**Arabidopsis thaliana ECH2 (Enoyl-CoA hydratase 2, peroxisomal)**

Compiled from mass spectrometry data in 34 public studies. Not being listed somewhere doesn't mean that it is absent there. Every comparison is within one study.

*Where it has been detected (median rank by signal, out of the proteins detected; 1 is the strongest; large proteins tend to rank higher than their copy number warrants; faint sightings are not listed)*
cell suspension culture  no. 940 of 4800 (1 study)
seed  no. 1300 of 7800 (1 study)
leaf epidermis  no. 1600 of 3700 (1 study)
leaf epidermis (Arabidopsis thaliana with Fusarium graminearum)  no. 1600 of 3600 (1 study)
leaf  no. 1700 of 3700 (3 studies, 1600 to 2000)
seedling  no. 2200 of 5000 (7 studies, 1700 to 2400)
dry seed  no. 1800 of 2800 (1 study)
whole plant  no. 2400 of 4600 (5 studies, 1500 to 6400)
root  no. 2700 of 5700 (4 studies, 1600 to 3500)
cultured cells  no. 2400 of 3500 (3 studies, 1700 to 3300)
shoot  no. 3200 of 6000 (3 studies, 2200 to 3300)
rosette  no. 2700 of 4000 (2 studies, 1700 to 3700)

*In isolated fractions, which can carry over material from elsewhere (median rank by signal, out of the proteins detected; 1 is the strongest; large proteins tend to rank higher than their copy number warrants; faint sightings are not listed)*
hypocotyl, cytosol  no. 660 of 2900 (1 study)

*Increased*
pNHP2 line vs wild type, in leaves of 28-day-old Arabidopsis thaliana plants: 1.5× (n=3)
150 mM NaCl for 2 days vs untreated, in Col-0, in seedlings of Arabidopsis thaliana Col-0: 1.7× (n=3)
var1-1 mutant vs wild type, under cold stress at 12 °C, in whole Arabidopsis thaliana plants: 2.2× (n=3)
carbon starvation vs control with carbon, in Arabidopsis thaliana Col-0 plants: 1.7× (n=4)
carbon starvation vs control with carbon, in atg5 knockout, in Arabidopsis thaliana plants: 2× (n=4)
carbon starvation vs control with carbon, in atg7 knockout, in Arabidopsis thaliana plants: 2.1× (n=4)
nitrogen starvation vs control with nitrogen, in atg7 knockout, in Arabidopsis thaliana plants: 1.8× (n=4)
carbon starvation vs control with carbon, in atg8 nine-gene mutant, in Arabidopsis thaliana plants: 2× (n=4)

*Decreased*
10 mM KNO3 vs 1 mM KNO3, in anac mutant, in roots of 11-day-old Arabidopsis thaliana seedlings: 2.7× (n=3)
48 h white light vs 0 h (etiolated), in whole seedlings of Arabidopsis thaliana Col-0 grown 3 days in the dark: 2× (n=3)
72 h white light vs 0 h (etiolated), in whole seedlings of Arabidopsis thaliana Col-0 grown 3 days in the dark: 2.6× (n=3)
96 h white light vs 0 h (etiolated), in whole seedlings of Arabidopsis thaliana Col-0 grown 3 days in the dark: 4× (n=3)

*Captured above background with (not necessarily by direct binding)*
CASP1-TurboID vs cytosolic TurboID, in streptavidin pull-downs from roots of Arabidopsis thaliana seedlings fed biotin: quantified only in CASP1-TurboID (n=3)
MTF BirA mitochondrial pull-down vs wild-type control pull-down, in streptavidin pull-downs of mitochondria from Arabidopsis thaliana root cell cultures: 2.7× (n=3)
mRACE pull-down of MTF-labelled mitochondria vs wild-type negative control, root cultures, in mRACE affinity purifications from Arabidopsis thaliana root cultures: 2.9× (n=3)
mRACE pull-down of MTF-labelled mitochondria vs wild-type negative control, seedlings, in mRACE affinity purifications from seedlings of Arabidopsis thaliana: 7.2× (n=4)